Title: Exportin-2 (Cse1) in Drosophila melanogaster

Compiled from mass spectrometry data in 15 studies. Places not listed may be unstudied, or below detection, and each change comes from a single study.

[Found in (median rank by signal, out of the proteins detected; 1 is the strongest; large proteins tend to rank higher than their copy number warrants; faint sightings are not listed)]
* preblastoderm embryo extract | #47 of 2500 (1 study)
* S2R+ cells | #140 of 4200 (1 study)
* S2 cells (Drosophila melanogaster with Cricket paralysis virus) | #280 of 1400 (1 study)
* testis | #570 of 5700 (1 study)
* S2 cells | #310 of 1400 (1 study)
* embryo | #470 of 1600 (1 study)
* midgut | #740 of 1900 (2 studies, 640 to 840)
* larva | #1400 of 5100 (2 studies, 720 to 2100)
* whole body | #1500 of 4900 (2 studies, 730 to 2200)
* prepupa | #2400 of 6900 (1 study)
* head | #2600 of 5300 (3 studies, 2100 to 2600)

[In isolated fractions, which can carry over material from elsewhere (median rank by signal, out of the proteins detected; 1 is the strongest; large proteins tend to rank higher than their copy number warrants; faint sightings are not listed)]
* S2 cells, lipid droplets | #210 of 4100 (1 study)
* L2-4 cells, cytoplasm | #530 of 3300 (1 study)
* L2-4 cells, membranes | #760 of 3900 (1 study)
* L2-4 cells, soluble nuclear extract | #1100 of 3800 (1 study)

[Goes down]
* POLγ exonuclease-deficient mtDNA mutator vs tamas wild-type control [fat body of third instar Drosophila melanogaster larvae]: 1.5-fold (n=4)